== Mycobacterium tuberculosis acpM (Meromycolate extension acyl carrier protein) ==

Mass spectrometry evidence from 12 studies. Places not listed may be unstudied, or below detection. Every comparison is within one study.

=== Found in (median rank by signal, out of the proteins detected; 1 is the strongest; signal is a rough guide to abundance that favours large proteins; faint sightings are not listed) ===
• cultured cells [#25 of 2000 (11 studies, middle half 6 to 54)]

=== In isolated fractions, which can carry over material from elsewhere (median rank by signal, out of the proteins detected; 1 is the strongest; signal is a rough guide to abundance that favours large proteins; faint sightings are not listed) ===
• cultured cells, culture medium [#52 of 760 (2 studies, 7 to 96)]

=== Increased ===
• acid stress pH 4.5 vs pH 6.5 [culture filtrate of Mycobacterium tuberculosis clinical isolate S169 cultures]: 2.1x (n=3)